## PE P-18:0_20:3

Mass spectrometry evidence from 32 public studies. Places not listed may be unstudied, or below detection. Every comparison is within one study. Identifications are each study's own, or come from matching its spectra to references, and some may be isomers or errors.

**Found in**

- blood plasma (Homo sapiens) — 3 studies
- blood plasma (Mus musculus) — 3 studies
- liver (Mus musculus) — 3 studies
- brain (Mus musculus) — 2 studies
- ear skin (Mus musculus) — 2 studies
- right ventricle (Ovis aries) — 2 studies
- whole body (Haemonchus contortus) — 1 study
- HEK293 cells (Homo sapiens) — 1 study
- dried blood spots (Homo sapiens) — 1 study
- blood serum (Homo sapiens) — 1 study
- subcutaneous adipose tissue (Homo sapiens) — 1 study
- visceral adipose tissue (Homo sapiens) — 1 study
- HCT116 spheroids (Homo sapiens) — 1 study
- HT-29 spheroids (Homo sapiens) — 1 study
- aortic valve (Homo sapiens) — 1 study
- U2OS cells (Homo sapiens) — 1 study
- MCF-7 cells (Homo sapiens) — 1 study
- T-47D cells (Homo sapiens) — 1 study
- A549 cells (Homo sapiens) — 1 study
- HT-1080 cells (Homo sapiens) — 1 study
- adrenal gland (Mus musculus) — 1 study
- brown adipose tissue (Mus musculus) — 1 study
- eye (Mus musculus) — 1 study
- kidney (Mus musculus) — 1 study
- small intestine (Mus musculus) — 1 study
- testis (Mus musculus) — 1 study
- heart (Mus musculus) — 1 study
- bone marrow-derived macrophages (Mus musculus) — 1 study
- embryonic fibroblasts (Mus musculus) — 1 study
- lung airways (Mus musculus) — 1 study
- heart ventricle (Mus musculus) — 1 study
- mPDAC1 cells (Mus musculus) — 1 study
- pancreatic cancer cells (Mus musculus) — 1 study
- cerebrum (Mus musculus) — 1 study
- spinal cord (Mus musculus) — 1 study
- spleen (Myotis lucifugus) — 1 study
- spleen (Myotis lucifugus with Pseudogymnoascus destructans) — 1 study
- white adipose tissue (Myotis lucifugus) — 1 study

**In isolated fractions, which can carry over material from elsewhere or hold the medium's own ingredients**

- skeletal muscle, mitochondria (Homo sapiens) — 1 study
- frontal cortex, extracellular vesicles (Homo sapiens) — 1 study
- kidney cortex, mitochondria (Rattus norvegicus) — 1 study

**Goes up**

- adrenal gland of 8-10 week old male C57BL/6J mice; Fads2 knockout vs wild type: 11× (n=3)
- atria of approximately 20-week-old female FVB/N mice; dnPI3K transgene (homozygous) vs non-transgenic, females: 1.6× (n=10)
- atria of approximately 20-week-old male FVB/N mice; dnPI3K transgene (homozygous) vs non-transgenic, males: 1.9× (n=7)
- blood plasma of adult male FVB/NJ mice; streptozotocin-induced diabetes (16 weeks) vs non-diabetic vehicle: 1.6× (n=6)
- bone marrow-derived macrophages from male C57BL/6J mice; TLR4 ligand (48 h) vs untreated: 1.7× (n=4)
- bone marrow-derived macrophages from male C57BL/6J mice; TLR9 ligand (48 h) vs no ligand, both preloaded with acetylated LDL: quantified only in TLR9 + AcLDL (n=4)
- bone marrow-derived macrophages from C57BL/6J mice; TLR4 ligand (48 h) vs untreated: 1.5× (n=4)
- bone marrow-derived macrophages from C57BL/6J mice, wild-type; TLR4 ligand vs untreated: 1.5× (n=4)
- ear skin of 8-10 week old male C57BL/6J mice; Fads2 knockout vs wild type: 3× (n=3)
- ear skin of mice at 10 weeks of age; Spade vs wild type at 10 weeks: 1.9× (n=3)
- ventricles of 26-week-old female mice; alkylglycerol diet vs standard chow, in dilated cardiomyopathy: 1.9× (n=7)
- ventricles of 26-week-old male mice; alkylglycerol diet vs standard chow, in dilated cardiomyopathy: 2× (n=8)
- human MCF-7 breast cancer cells; giredestrant (1 nM, 7 days) vs DMSO: 1.7× (n=4)
- human MCF-7 breast cancer cells; palbociclib (200 nM, 7 days) vs DMSO: 2.4× (n=4)
- human MCF-7 breast cancer cells; giredestrant plus palbociclib (7 days) vs DMSO: 2.8× (n=4)
- KrasG12D; Trp53-null mouse pancreatic ductal adenocarcinoma cells (mPDAC1) cultured in RPMI-1640; lipid-depleted vs lipid-replete serum, in RPMI: 3× (n=3)
- KrasG12D; Trp53-null mouse pancreatic ductal adenocarcinoma cells (mPDAC1) cultured in TIFM; lipid-depleted vs lipid-replete serum, in TIFM: 2.6× (n=3)
- human T-47D breast cancer cells; palbociclib (200 nM, 7 days) vs DMSO: 2.3× (n=4)
- human T-47D breast cancer cells; giredestrant plus palbociclib (7 days) vs DMSO: 2.4× (n=4)

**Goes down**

- bone marrow-derived macrophages from C57BL/6J mice, IFNAR knockout; TLR4 ligand vs untreated, in IFNAR knockout cells: 1.7× (n=4)
- bone marrow-derived macrophages from C57BL/6J mice, IFNAR knockout; TLR4 ligand plus interferon-gamma vs untreated, in IFNAR knockout cells: 1.8× (n=4)
- brain of 8-10 week old male C57BL/6J mice; Fads2 knockout vs wild type: 1.9× (n=3)